## Toxoplasma gondii TGGT1_309760, Uncharacterized protein

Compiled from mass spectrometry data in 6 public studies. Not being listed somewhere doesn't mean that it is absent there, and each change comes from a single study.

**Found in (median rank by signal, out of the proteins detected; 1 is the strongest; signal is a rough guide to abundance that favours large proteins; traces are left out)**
- tachyzoites; no. 1100 of 4400 (3 studies, 980 to 1100)
- cultured cells; no. 860 of 2600 (1 study)

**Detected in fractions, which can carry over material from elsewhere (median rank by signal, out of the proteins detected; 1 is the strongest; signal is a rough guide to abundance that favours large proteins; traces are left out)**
- tachyzoites, cytoskeleton; no. 200 of 980 (1 study)

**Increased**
- iron depletion (deferoxamine) vs control — Toxoplasma gondii GT1 tachyzoites purified from infected human foreskin fibroblast cultures — 2.2-fold (n=3)
- 1% oxygen vs 21% oxygen, in parasites with wild-type TgPRO — Toxoplasma gondii tachyzoites (RH dKU80 background) complemented with TgPRO, grown in human fibroblasts and isolated — 1.5-fold (n=3)
- 1% oxygen vs 21% oxygen, in parasites with RNA-binding-deficient TgPRO mutant — Toxoplasma gondii tachyzoites (RH dKU80 background) complemented with TgPRO, grown in human fibroblasts and isolated — 1.5-fold (n=3)